# Caenorhabditis elegans ING family member lsy-13 (lsy-13) [A3QMD7]

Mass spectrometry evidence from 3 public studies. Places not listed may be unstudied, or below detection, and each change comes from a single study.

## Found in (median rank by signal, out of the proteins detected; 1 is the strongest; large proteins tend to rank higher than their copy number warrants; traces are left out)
- young adult: no. 3200 of 5400 (1 study)
- whole animal: no. 4100 of 6000 (1 study)

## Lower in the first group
- whole wild-type Caenorhabditis elegans worms grown on E. coli | metformin (100 mM) vs untreated, in wild-type worms | 1.6× (n=3)